CD82, CD82 molecule, Sus scrofa

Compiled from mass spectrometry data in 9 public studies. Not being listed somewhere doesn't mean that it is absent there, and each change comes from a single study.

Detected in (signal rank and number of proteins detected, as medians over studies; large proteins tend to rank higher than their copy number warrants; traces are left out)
- jejunum; rank 320 of 3500 (1 study)
- stomach fundus; rank 340 of 2400 (1 study)
- ileum; rank 450 of 3300 (1 study)
- stomach pylorus; rank 440 of 3000 (1 study)
- duodenum; rank 480 of 3500 (1 study)
- cecum; rank 520 of 3500 (1 study)
- proximal colon; rank 640 of 3500 (1 study)
- distal colon; rank 710 of 3200 (1 study)
- sperm; rank 690 of 1800 (1 study)
- lung; rank 1600 of 6100 (1 study)
- anterior pituitary cells; rank 2300 of 6400 (1 study)
- pancreas; rank 3000 of 6900 (1 study)
- pancreatic ductal organoids; rank 4600 of 8300 (1 study)

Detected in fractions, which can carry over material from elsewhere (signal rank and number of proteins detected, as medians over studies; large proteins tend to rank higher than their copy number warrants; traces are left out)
- seminal plasma, extracellular vesicles; rank 320 of 1500 (2 studies, 140 to 520)
- gastric parietal cells, stimulation-associated vesicles; rank 730 of 2400 (1 study)